# Whole-cell proteome of cultured human foreskin fibroblasts (1 to 498 of 2990)

Human foreskin fibroblasts are connective-tissue cells grown in culture. They are a common reference for differentiated somatic cells and are often used as feeder layers for stem cells. Whole-cell extracts were digested and analysed by label-free shotgun mass spectrometry. Here they serve as the non-pluripotent comparison for embryonic stem and embryonal carcinoma cells.

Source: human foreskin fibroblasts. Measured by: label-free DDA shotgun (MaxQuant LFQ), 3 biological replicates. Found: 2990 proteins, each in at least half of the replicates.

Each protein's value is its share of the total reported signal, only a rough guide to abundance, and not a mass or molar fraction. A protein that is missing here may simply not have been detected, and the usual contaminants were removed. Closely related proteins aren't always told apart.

gene	description	share (%)
VIM	Vimentin	7.3
ACTG1	Actin, cytoplasmic 2	3.5
FLNA	Filamin-A	2
ANXA2/ANXA2P2	Annexin A2	1.7
AHNAK	Neuroblast differentiation-associated protein AHNAK	1.3
GAPDH	Glyceraldehyde-3-phosphate dehydrogenase	1.3
TUBB4B	Tubulin beta-4B chain	1.3
LMNA	Prelamin-A/C	1.2
PKM	Pyruvate kinase PKM	1.2
TUBA1B	Tubulin alpha-1B chain	1.2
EEF1A1/EEF1A1P5	Elongation factor 1-alpha 1	1
MYH9	Myosin-9	1
PLEC	Plectin	0.94
ANPEP	Aminopeptidase N	0.92
H4C1	Histone H4	0.89
LGALS1	Galectin-1	0.82
HSPA5	Endoplasmic reticulum chaperone BiP	0.69
FLNC	Filamin-C	0.68
HSPA8	Heat shock cognate 71 kDa protein	0.67
ANXA5	Annexin A5	0.63
ANXA1	Annexin A1	0.6
CLTC	Clathrin heavy chain 1	0.57
ACTN1	Alpha-actinin-1	0.57
P4HB	Protein disulfide-isomerase	0.57
H2BC14/H2BC15/H2BC9/…	Histone H2B type 1-M	0.56
CALR	Calreticulin	0.55
HSP90B1	Endoplasmin	0.54
PDIA3	Protein disulfide-isomerase A3	0.53
EEF2	Elongation factor 2	0.52
ENO1	Alpha-enolase	0.51
H2AC20/H2AC18	Histone H2A type 2-C	0.5
TLN1	Talin-1	0.5
FASN	Fatty acid synthase	0.49
LDHA	L-lactate dehydrogenase A chain	0.46
PPIA	Peptidyl-prolyl cis-trans isomerase A	0.46
H3C15	Histone H3.2	0.46
ALDOA	Fructose-bisphosphate aldolase A	0.43
ANXA6	Annexin A6	0.42
MSN	Moesin	0.42
TPI1	Triosephosphate isomerase	0.41
PRDX1	Peroxiredoxin-1	0.41
HSP90AA1	Heat shock protein HSP 90-alpha	0.41
VCL	Vinculin	0.4
DYNC1H1	Cytoplasmic dynein 1 heavy chain 1	0.39
S100A6	Protein S100-A6	0.39
PPIB	Peptidyl-prolyl cis-trans isomerase B	0.38
PFN1	Profilin-1	0.38
GANAB	Neutral alpha-glucosidase AB	0.34
ATP5F1B	ATP synthase F(1) complex subunit beta, mitochondrial	0.34
CKAP4	Cytoskeleton-associated protein 4	0.33
CFL1	Cofilin-1	0.31
MYOF	Myoferlin	0.3
MVP	Major vault protein	0.3
PGK1	Phosphoglycerate kinase 1	0.3
SOD2	Superoxide dismutase [Mn], mitochondrial	0.29
TKT	Transketolase	0.28
FABP3	Fatty acid-binding protein, heart	0.27
HSP90AB1	Heat shock protein HSP 90-beta	0.26
SERPINH1	Serpin H1	0.25
COL6A3	Collagen alpha-3(VI) chain	0.25
CYB5R3	NADH-cytochrome b5 reductase 3	0.25
VCP	Transitional endoplasmic reticulum ATPase	0.25
MME	Neprilysin	0.24
YWHAZ	14-3-3 protein zeta/delta	0.24
RPS27A	Ubiquitin-ribosomal protein eS31 fusion protein	0.24
NME2	Nucleoside diphosphate kinase B	0.24
ACTN4	Alpha-actinin-4	0.24
HSPD1	60 kDa heat shock protein, mitochondrial	0.23
GSN	Gelsolin	0.23
YWHAE	14-3-3 protein epsilon	0.23
ATP5F1A	ATP synthase F(1) complex subunit alpha, mitochondrial	0.22
TPM4	Tropomyosin alpha-4 chain	0.22
S100A11	Protein S100-A11	0.22
HNRNPA2B1	Heterogeneous nuclear ribonucleoproteins A2/B1	0.22
LRP1	Prolow-density lipoprotein receptor-related protein 1	0.21
COL6A1	Collagen alpha-1(VI) chain	0.21
HSPB1	Heat shock protein beta-1	0.21
EHD2	EH domain-containing protein 2	0.21
IQGAP1	Ras GTPase-activating-like protein IQGAP1	0.21
LGALS3	Galectin-3	0.2
CTSB	Cathepsin B	0.2
CAP1	Adenylyl cyclase-associated protein 1	0.2
ACLY	ATP-citrate synthase	0.2
VAT1	Synaptic vesicle membrane protein VAT-1 homolog	0.2
HNRNPA1	Heterogeneous nuclear ribonucleoprotein A1	0.19
PDIA6	Protein disulfide-isomerase A6	0.19
PGAM1	Phosphoglycerate mutase 1	0.19
RPL4	Large ribosomal subunit protein uL4	0.19
NPM1	Nucleophosmin	0.19
HSPA9	Stress-70 protein, mitochondrial	0.19
FSCN1	Fascin	0.19
SPTAN1	Spectrin alpha chain, non-erythrocytic 1	0.18
LDHB	L-lactate dehydrogenase B chain	0.18
UCHL1	Ubiquitin carboxyl-terminal hydrolase isozyme L1	0.17
PDIA4	Protein disulfide-isomerase A4	0.17
TUBB	Tubulin beta chain	0.17
PRKDC	DNA-dependent protein kinase catalytic subunit	0.17
EIF4A1	Eukaryotic initiation factor 4A-I	0.17
DPYSL2	Dihydropyrimidinase-related protein 2	0.17
MDH2	Malate dehydrogenase, mitochondrial	0.17
HSPA1B/HSPA1A	Heat shock 70 kDa protein 1B	0.16
GLUD1/GLUD2	Glutamate dehydrogenase 1, mitochondrial	0.16
PSAP	Prosaposin	0.16
SPTBN1	Spectrin beta chain, non-erythrocytic 1	0.16
GDI2	Rab GDP dissociation inhibitor beta	0.16
WDR1	WD repeat-containing protein 1	0.16
CANX	Calnexin	0.16
CAPN2	Calpain-2 catalytic subunit	0.16
THY1	Thy-1 membrane glycoprotein	0.16
TXN	Thioredoxin	0.16
HNRNPK	Heterogeneous nuclear ribonucleoprotein K	0.16
DKFZp686J1372	Epididymis luminal protein 189	0.15
UBA1	Ubiquitin-like modifier-activating enzyme 1	0.15
RPL7A	Large ribosomal subunit protein eL8	0.15
SLC25A6	ADP/ATP translocase 3	0.15
TXNDC5	Thioredoxin domain-containing protein 5	0.15
CAV1	Caveolin-1	0.15
RPSA	Small ribosomal subunit protein uS2	0.15
EIF5A/EIF5AL1	Eukaryotic translation initiation factor 5A-1	0.15
EEF1G	Elongation factor 1-gamma	0.15
S100A4	Protein S100-A4	0.15
GSTP1	Glutathione S-transferase P	0.15
RPL7	Large ribosomal subunit protein uL30	0.15
MAP1B	Microtubule-associated protein 1B	0.14
RTN4	Reticulon-4	0.14
CAVIN1	Caveolae-associated protein 1	0.14
RPN1	Dolichyl-diphosphooligosaccharide--protein glycosyltransferase subunit 1	0.14
RPS4X	Small ribosomal subunit protein eS4, X isoform	0.14
GSTO1	Glutathione S-transferase omega-1	0.14
RPS3A	Small ribosomal subunit protein eS1	0.13
RACK1	Small ribosomal subunit protein RACK1	0.13
CLIC1	Chloride intracellular channel protein 1	0.13
CCT8	T-complex protein 1 subunit theta	0.13
PLIN3	Perilipin-3	0.13
CALU	Calumenin	0.13
RNH1	Ribonuclease inhibitor	0.13
TAGLN2	Transgelin-2	0.13
RPS3	Small ribosomal subunit protein uS3	0.13
CD63	CD63 antigen	0.13
KPNB1	Importin subunit beta-1	0.12
HNRNPU	Heterogeneous nuclear ribonucleoprotein U	0.12
NT5E	5'-nucleotidase	0.12
CD59	CD59 glycoprotein	0.12
CALM2	Calmodulin	0.12
HSPB6	Heat shock protein beta-6	0.12
CRABP2	Cellular retinoic acid-binding protein 2	0.12
MYL6	Myosin light polypeptide 6	0.12
CCT3	T-complex protein 1 subunit gamma	0.12
CSTB	Cystatin-B	0.12
YWHAQ	14-3-3 protein theta	0.12
TUBB6	Tubulin beta-6 chain	0.12
VDAC1	Non-selective voltage-gated ion channel VDAC1	0.12
XRCC5	X-ray repair cross-complementing protein 5	0.11
RPLP0/RPLP0P6	Large ribosomal subunit protein uL10	0.11
SFPQ	Splicing factor, proline- and glutamine-rich	0.11
HADHA	Trifunctional enzyme subunit alpha, mitochondrial	0.11
RPL3	Large ribosomal subunit protein uL3	0.11
RPS9	Small ribosomal subunit protein uS4	0.11
RPL18	Large ribosomal subunit protein eL18	0.11
RAB7A	Ras-related protein Rab-7a	0.11
RAN	GTP-binding nuclear protein Ran	0.11
RRBP1	Ribosome-binding protein 1	0.11
HADHB	Trifunctional enzyme subunit beta, mitochondrial	0.11
PRDX6	Peroxiredoxin-6	0.11
COPA	Coatomer subunit alpha	0.11
CCT5	T-complex protein 1 subunit epsilon	0.11
PRDX4	Peroxiredoxin-4	0.11
ACTR3	Actin-related protein 3	0.11
RPS8	Small ribosomal subunit protein eS8	0.1
H1-5	Histone H1.5	0.1
TAGLN	Transgelin	0.1
PRKCSH	Glucosidase 2 subunit beta	0.1
HNRNPL	Heterogeneous nuclear ribonucleoprotein L	0.1
H1-2	Histone H1.2	0.1
IPO5	Importin-5	0.1
UGDH	UDP-glucose 6-dehydrogenase	0.1
IDH1	Isocitrate dehydrogenase [NADP] cytoplasmic	0.099
CAPNS1	Calpain small subunit 1	0.099
DHX9	ATP-dependent RNA helicase A	0.098
S100A10	Protein S100-A10	0.098
G6PD	Glucose-6-phosphate 1-dehydrogenase	0.097
ADH5	Alcohol dehydrogenase class-3	0.096
ILF3	Interleukin enhancer-binding factor 3	0.096
GPI	Glucose-6-phosphate isomerase	0.096
SEPTIN2	Septin-2	0.095
SERPINB6	Serpin B6	0.095
RPLP2	Large ribosomal subunit protein P2	0.095
PGD	6-phosphogluconate dehydrogenase, decarboxylating	0.095
DPYSL3	Dihydropyrimidinase-related protein 3	0.094
HNRNPA3	Heterogeneous nuclear ribonucleoprotein A3	0.093
AP2B1	AP-2 complex subunit beta	0.093
PARK7	Parkinson disease protein 7	0.093
RPS2	Small ribosomal subunit protein uS5	0.093
RPN2	Dolichyl-diphosphooligosaccharide--protein glycosyltransferase subunit 2	0.092
AKR1C2	Aldo-keto reductase family 1 member C2	0.092
MYO1C	Unconventional myosin-Ic	0.092
RCN1	Reticulocalbin-1	0.092
XRCC6	X-ray repair cross-complementing protein 6	0.091
HNRNPM	Heterogeneous nuclear ribonucleoprotein M	0.091
HLA-A	HLA class I histocompatibility antigen, A alpha chain	0.091
RPL5	Large ribosomal subunit protein uL18	0.091
RPS11	Small ribosomal subunit protein uS17	0.09
CLIC4	Chloride intracellular channel protein 4	0.09
ARHGDIA	Rho GDP-dissociation inhibitor 1	0.09
NCL	Nucleolin	0.09
PLS3	Plastin-3	0.09
CCT2	T-complex protein 1 subunit beta	0.09
RPL6	Large ribosomal subunit protein eL6	0.09
CCT7	T-complex protein 1 subunit eta	0.089
SDCBP	Syntenin-1	0.089
GBE1	1,4-alpha-glucan-branching enzyme	0.089
COL6A2	Collagen alpha-2(VI) chain	0.088
ANXA4	Annexin A4	0.088
RPL15	Large ribosomal subunit protein eL15	0.088
PEBP1	Phosphatidylethanolamine-binding protein 1	0.087
HSPA4	Heat shock 70 kDa protein 4	0.087
SEPTIN7	Septin-7	0.087
HMGB1/HMGB1P1	High mobility group protein B1	0.086
HNRNPC	Heterogeneous nuclear ribonucleoproteins C1/C2	0.086
PTBP1	Polypyrimidine tract-binding protein 1	0.086
EEF1D	Elongation factor 1-delta	0.086
RPS16	Small ribosomal subunit protein uS9	0.086
SEPTIN11	Septin-11	0.085
SYNCRIP	Heterogeneous nuclear ribonucleoprotein Q	0.084
ITGB1	Integrin beta-1	0.084
PPP2R1A	Serine/threonine-protein phosphatase 2A 65 kDa regulatory subunit A alpha isoform	0.084
PCBP1	Poly(rC)-binding protein 1	0.084
GARS1	Glycine--tRNA ligase	0.084
CTSD	Cathepsin D	0.084
RPL27	Large ribosomal subunit protein eL27	0.083
CAPZB	F-actin-capping protein subunit beta	0.083
PDCD6IP	Programmed cell death 6-interacting protein	0.082
PABPC1	Polyadenylate-binding protein 1	0.08
NIBAN2	Protein Niban 2	0.08
AKR1B1	Aldo-keto reductase family 1 member B1	0.08
SQOR	Sulfide:quinone oxidoreductase, mitochondrial	0.079
LRPPRC	Leucine-rich PPR motif-containing protein, mitochondrial	0.078
SLC25A3	Solute carrier family 25 member 3	0.078
EPRS1	Bifunctional glutamate/proline--tRNA ligase	0.078
RPL13	Large ribosomal subunit protein eL13	0.078
PSMD2	26S proteasome non-ATPase regulatory subunit 2	0.078
NPEPPS	Puromycin-sensitive aminopeptidase	0.078
CCT4	T-complex protein 1 subunit delta	0.077
LAMP1	Lysosome-associated membrane glycoprotein 1	0.077
ZYX	Zyxin	0.077
RHOA	Transforming protein RhoA	0.076
RPS5	Small ribosomal subunit protein uS7	0.076
MATR3	Matrin-3	0.075
AP2A1	AP-2 complex subunit alpha-1	0.075
SND1	Staphylococcal nuclease domain-containing protein 1	0.074
CS	Citrate synthase, mitochondrial	0.074
SEPTIN9	Septin-9	0.073
ASPH	Aspartyl/asparaginyl beta-hydroxylase	0.073
TUFM	Elongation factor Tu, mitochondrial	0.073
AARS1	Alanine--tRNA ligase, cytoplasmic	0.073
FKBP10	Peptidyl-prolyl cis-trans isomerase FKBP10	0.073
TUBB8	Tubulin beta-8 chain	0.073
RPL10A	Large ribosomal subunit protein uL1	0.072
RPS19	Small ribosomal subunit protein eS19	0.071
CD44	CD44 antigen	0.071
NONO	Non-POU domain-containing octamer-binding protein	0.071
RPL8	Large ribosomal subunit protein uL2	0.07
CORO1C	Coronin-1C	0.07
VDAC2	Non-selective voltage-gated ion channel VDAC2	0.07
YWHAB	14-3-3 protein beta/alpha	0.07
DDOST	Dolichyl-diphosphooligosaccharide--protein glycosyltransferase 48 kDa subunit	0.069
MDH1	Malate dehydrogenase, cytoplasmic	0.069
TMSB4X	Thymosin beta-4	0.069
TCP1	T-complex protein 1 subunit alpha	0.068
ANXA11	Annexin A11	0.067
STIP1	Stress-induced-phosphoprotein 1	0.067
RPS20	Small ribosomal subunit protein uS10	0.067
GOT2	Aspartate aminotransferase, mitochondrial	0.067
ARPC2	Actin-related protein 2/3 complex subunit 2	0.066
DDX5	Probable ATP-dependent RNA helicase DDX5	0.066
HSD17B4	Peroxisomal multifunctional enzyme type 2	0.066
PRDX3	Thioredoxin-dependent peroxide reductase, mitochondrial	0.066
RPS13	Small ribosomal subunit protein uS15	0.066
RAB1A	Ras-related protein Rab-1A	0.066
MYL12A/MYL12B	Myosin regulatory light chain 12A	0.066
CTSK	Cathepsin K	0.065
HNRNPD	Heterogeneous nuclear ribonucleoprotein D0	0.065
RPS18	Small ribosomal subunit protein uS13	0.065
HNRNPH1	Heterogeneous nuclear ribonucleoprotein H	0.065
ARPC1B	Actin-related protein 2/3 complex subunit 1B	0.064
CCT6A	T-complex protein 1 subunit zeta	0.063
GPNMB	Transmembrane glycoprotein NMB	0.063
ATP2A2	Sarcoplasmic/endoplasmic reticulum calcium ATPase 2	0.063
HSPE1	10 kDa heat shock protein, mitochondrial	0.063
RPL30	Large ribosomal subunit protein eL30	0.063
PHB2	Prohibitin-2	0.063
CALD1	Caldesmon	0.063
ATP1A1	Sodium/potassium-transporting ATPase subunit alpha-1	0.062
RPL14	Large ribosomal subunit protein eL14	0.061
RPL18A	Large ribosomal subunit protein eL20	0.061
TUBB3	Tubulin beta-3 chain	0.061
PPP1CA	Serine/threonine-protein phosphatase PP1-alpha catalytic subunit	0.061
CD81	CD81 antigen	0.061
MAP4	Microtubule-associated protein 4	0.061
RPS7	Small ribosomal subunit protein eS7	0.061
PCYOX1	Prenylcysteine oxidase 1	0.061
ESYT1	Extended synaptotagmin-1	0.06
STOM	Stomatin	0.06
RPS15A	Small ribosomal subunit protein uS8	0.06
DDX39B	Spliceosome RNA helicase DDX39B	0.06
CAMK2D	Calcium/calmodulin-dependent protein kinase type II subunit delta	0.06
RPL12	Large ribosomal subunit protein uL11	0.059
PGRMC1	Membrane-associated progesterone receptor component 1	0.059
COPB2	Coatomer subunit beta'	0.059
CAND1	Cullin-associated NEDD8-dissociated protein 1	0.059
EEA1	Early endosome antigen 1	0.059
ATIC	Bifunctional purine biosynthesis protein ATIC	0.059
PHB1	Prohibitin 1	0.059
EIF3A	Eukaryotic translation initiation factor 3 subunit A	0.059
PRDX2	Peroxiredoxin-2	0.058
PYGB	Glycogen phosphorylase, brain form	0.058
LRRC59	Leucine-rich repeat-containing protein 59	0.057
ACTR2	Actin-related protein 2	0.057
RPL26	Large ribosomal subunit protein uL24	0.056
ATP5PO	ATP synthase peripheral stalk subunit OSCP, mitochondrial	0.056
ATP2B4	Plasma membrane calcium-transporting ATPase 4	0.056
GNB2	Guanine nucleotide-binding protein G(I)/G(S)/G(T) subunit beta-2	0.056
COPB1	Coatomer subunit beta	0.055
FHL1	Four and a half LIM domains protein 1	0.055
UGP2	UTP--glucose-1-phosphate uridylyltransferase	0.054
CAPN1	Calpain-1 catalytic subunit	0.054
B2M	Beta-2-microglobulin	0.054
RPL10	Large ribosomal subunit protein uL16	0.054
PA2G4	Proliferation-associated protein 2G4	0.053
COPG1	Coatomer subunit gamma-1	0.053
ARF1/ARF3	ADP-ribosylation factor 1	0.053
HK1	Hexokinase-1	0.053
RPL23A	Large ribosomal subunit protein uL23	0.053
AHCY	Adenosylhomocysteinase	0.053
GNAI2	Guanine nucleotide-binding protein G(i) subunit alpha-2	0.053
ST13/ST13P5/ST13P4	Hsc70-interacting protein	0.052
CRABP1	Cellular retinoic acid-binding protein 1	0.052
PAICS	Bifunctional phosphoribosylaminoimidazole carboxylase/phosphoribosylaminoimidazole succinocarboxamide synthetase	0.052
ACAT1	Acetyl-CoA acetyltransferase, mitochondrial	0.052
SEC31A	Protein transport protein Sec31A	0.051
MTHFD1	C-1-tetrahydrofolate synthase, cytoplasmic	0.051
TUBB2B	Tubulin beta-2B chain	0.051
EEF1B2	Elongation factor 1-beta	0.05
RPL13A	Large ribosomal subunit protein uL13	0.05
EHD1	EH domain-containing protein 1	0.05
RPS12	Small ribosomal subunit protein eS12	0.05
RPL23	Large ribosomal subunit protein uL14	0.05
DSTN	Destrin	0.05
DBI	Acyl-CoA-binding protein	0.049
DARS1	Aspartate--tRNA ligase, cytoplasmic	0.049
SET	Protein SET	0.049
PTGIS	Prostacyclin synthase	0.049
RAC1/RAC2	Ras-related C3 botulinum toxin substrate 1	0.049
CAPG	Macrophage-capping protein	0.049
DPP4	Dipeptidyl peptidase 4	0.049
SH3BGRL3	SH3 domain-binding glutamic acid-rich-like protein 3	0.049
FKBP9	Peptidyl-prolyl cis-trans isomerase FKBP9	0.049
CBR1	Carbonyl reductase [NADPH] 1	0.048
ARHGAP1	Rho GTPase-activating protein 1	0.048
SEC23A	Protein transport protein Sec23A	0.048
RPL32	Large ribosomal subunit protein eL32	0.048
WARS1	Tryptophan--tRNA ligase, cytoplasmic	0.048
MIF	Macrophage migration inhibitory factor	0.048
ARPC4	Actin-related protein 2/3 complex subunit 4	0.047
ILF2	Interleukin enhancer-binding factor 2	0.047
RPLP1	Large ribosomal subunit protein P1	0.047
NAMPT	Nicotinamide phosphoribosyltransferase	0.047
GCN1	Stalled ribosome sensor GCN1	0.047
FKBP1A	Peptidyl-prolyl cis-trans isomerase FKBP1A	0.047
SOD1	Superoxide dismutase [Cu-Zn]	0.046
PTGS1	Prostaglandin G/H synthase 1	0.046
DDB1	DNA damage-binding protein 1	0.046
ERP29	Endoplasmic reticulum resident protein 29	0.046
DYNLL1	Dynein light chain 1, cytoplasmic	0.046
RPL27A	Large ribosomal subunit protein uL15	0.046
AP2M1	AP-2 complex subunit mu	0.046
KHSRP	Far upstream element-binding protein 2	0.046
TALDO1	Transaldolase	0.046
RPL9	Large ribosomal subunit protein uL6	0.046
PSMD1	26S proteasome non-ATPase regulatory subunit 1	0.045
FDPS	Farnesyl pyrophosphate synthase	0.045
LAMP2	Lysosome-associated membrane glycoprotein 2	0.045
TUBA1C	Tubulin alpha-1C chain	0.045
RARS1	Arginine--tRNA ligase, cytoplasmic	0.044
RPL28	Large ribosomal subunit protein eL28	0.044
PEPD	Xaa-Pro dipeptidase	0.044
SHMT2	Serine hydroxymethyltransferase, mitochondrial	0.044
HYOU1	Hypoxia up-regulated protein 1	0.044
RPL11	Large ribosomal subunit protein uL5	0.044
NAP1L1	Nucleosome assembly protein 1-like 1	0.043
PHGDH	D-3-phosphoglycerate dehydrogenase	0.043
RPL19	Large ribosomal subunit protein eL19	0.043
NARS1	Asparagine--tRNA ligase, cytoplasmic	0.043
SNX9	Sorting nexin-9	0.043
FN1	Fibronectin	0.042
LMNB2	Lamin-B2	0.042
UGGT1	UDP-glucose:glycoprotein glucosyltransferase 1	0.042
YBX1	Y-box-binding protein 1	0.042
ATL3	Atlastin GTPase 3	0.042
SFN	14-3-3 protein sigma	0.041
ESD	S-formylglutathione hydrolase	0.041
TMEM43	Transmembrane protein 43	0.041
LMNB1	Lamin-B1	0.041
ERH	Enhancer of rudimentary homolog	0.041
ACO2	Aconitate hydratase, mitochondrial	0.041
PRDX5	Peroxiredoxin-5, mitochondrial	0.041
ACO1	Cytoplasmic aconitate hydratase	0.041
PSMA1	Proteasome subunit alpha type-1	0.041
PRPF8	Pre-mRNA-processing-splicing factor 8	0.041
NPC1	NPC intracellular cholesterol transporter 1	0.041
ERO1A	ERO1-like protein alpha	0.041
IMPDH2	Inosine-5'-monophosphate dehydrogenase 2	0.041
CAVIN3	Caveolae-associated protein 3	0.04
MTCH2	Mitochondrial carrier homolog 2	0.04
HNRNPF	Heterogeneous nuclear ribonucleoprotein F	0.04
NQO1	NAD(P)H dehydrogenase [quinone] 1	0.04
CPNE3	Copine-3	0.04
IARS1	Isoleucine--tRNA ligase, cytoplasmic	0.04
ALDH1A1	Aldehyde dehydrogenase 1A1	0.04
EIF3B	Eukaryotic translation initiation factor 3 subunit B	0.04
BICD1	Protein bicaudal D homolog 1	0.04
P4HA2	Prolyl 4-hydroxylase subunit alpha-2	0.04
RAB5C	Ras-related protein Rab-5C	0.04
TARS1	Threonine--tRNA ligase 1, cytoplasmic	0.04
TPD52L2	Tumor protein D54	0.039
SCARB2	Lysosome membrane protein 2	0.039
PSME1	Proteasome activator complex subunit 1	0.039
VPS35	Vacuolar protein sorting-associated protein 35	0.039
PITRM1	Presequence protease, mitochondrial	0.039
CAT	Catalase	0.039
LSS	Lanosterol synthase	0.039
DLD	Dihydrolipoyl dehydrogenase, mitochondrial	0.038
SRSF3	Serine/arginine-rich splicing factor 3	0.038
RPL24	Large ribosomal subunit protein eL24	0.038
RAP1B/RAP1BL	Ras-related protein Rap-1b	0.038
PCBP2	Poly(rC)-binding protein 2	0.038
SRI	Sorcin	0.038
RPL21	Large ribosomal subunit protein eL21	0.038
HDLBP	Vigilin	0.038
PSMA7	Proteasome subunit alpha type-7	0.038
CDC42	Cell division control protein 42 homolog	0.038
BASP1	Brain acid soluble protein 1	0.038
RPL22	Large ribosomal subunit protein eL22	0.038
IMMT	MICOS complex subunit MIC60	0.037
DDX3X	ATP-dependent RNA helicase DDX3X	0.037
MYLK	Myosin light chain kinase, smooth muscle	0.037
RPL31	Large ribosomal subunit protein eL31	0.037
RPL35	Large ribosomal subunit protein uL29	0.037
ERP44	Endoplasmic reticulum resident protein 44	0.037
EIF4G1	Eukaryotic translation initiation factor 4 gamma 1	0.037
PTGES3	Prostaglandin E synthase 3	0.037
XPO1	Exportin-1	0.037
EIF2S3/EIF2S3B	Eukaryotic translation initiation factor 2 subunit 3	0.037
AKR1A1	Aldo-keto reductase family 1 member A1	0.037
ACTR1A	Alpha-centractin	0.037
PPA1	Inorganic pyrophosphatase	0.037
MAP1A	Microtubule-associated protein 1A	0.037
DDX1	ATP-dependent RNA helicase DDX1	0.037
HNRNPR	Heterogeneous nuclear ribonucleoprotein R	0.037
ECHS1	Enoyl-CoA hydratase, mitochondrial	0.037
HINT1	Adenosine 5'-monophosphoramidase HINT1	0.036
ARPC3	Actin-related protein 2/3 complex subunit 3	0.036
RPS25	Small ribosomal subunit protein eS25	0.036
ATP6V1A	V-type proton ATPase catalytic subunit A	0.036
ARCN1	Coatomer subunit delta	0.036
RECQL	ATP-dependent DNA helicase Q1	0.036
YWHAG	14-3-3 protein gamma	0.036
RPS14	Small ribosomal subunit protein uS11	0.036
NNMT	Nicotinamide N-methyltransferase	0.035
DECR1	2,4-dienoyl-CoA reductase [(3E)-enoyl-CoA-producing], mitochondrial	0.035
MYH10	Myosin-10	0.035
MAPK1	Mitogen-activated protein kinase 1	0.035
VARS1	Valine--tRNA ligase	0.035
ALDH7A1	Alpha-aminoadipic semialdehyde dehydrogenase	0.035
FH	Fumarate hydratase, mitochondrial	0.035
SNRPD2	Small nuclear ribonucleoprotein Sm D2	0.035
RAD23B	UV excision repair protein RAD23 homolog B	0.035
ACAT2	Acetyl-CoA acetyltransferase, cytosolic	0.035
CTNNA1	Catenin alpha-1	0.035
RPL17	Large ribosomal subunit protein uL22	0.034
USP5	Ubiquitin carboxyl-terminal hydrolase 5	0.034
SURF4	Surfeit locus protein 4	0.034
SRSF1	Serine/arginine-rich splicing factor 1	0.034
HEXB	Beta-hexosaminidase subunit beta	0.034
TSPO	Translocator protein	0.034
P4HA1	Prolyl 4-hydroxylase subunit alpha-1	0.034
RBMX	RNA-binding motif protein, X chromosome	0.034
YARS1	Tyrosine--tRNA ligase, cytoplasmic	0.034
THBS1	Thrombospondin-1	0.033
PSMA6	Proteasome subunit alpha type-6	0.033
CSE1L	Exportin-2	0.033
PSMB1	Proteasome subunit beta type-1	0.033
COX4I1	Cytochrome c oxidase subunit 4 isoform 1, mitochondrial	0.033
VAPA	Vesicle-associated membrane protein-associated protein A	0.033
DDX17	Probable ATP-dependent RNA helicase DDX17	0.033
PRKAR1A	cAMP-dependent protein kinase type I-alpha regulatory subunit	0.033
DBN1	Drebrin	0.033
ETFA	Electron transfer flavoprotein subunit alpha, mitochondrial	0.033

Vimentin leads the list, followed by cytoplasmic actin, filamin A, annexin A2 and AHNAK, the cytoskeletal and membrane-scaffold proteins typical of mesenchymal cells. ER folding enzymes that serve collagen synthesis, such as protein disulfide-isomerase, cyclophilin B, endoplasmin and calreticulin, rank high, which fits a matrix-secreting cell. Aminopeptidase N (CD13), a fibroblast surface marker, is also among the most abundant proteins.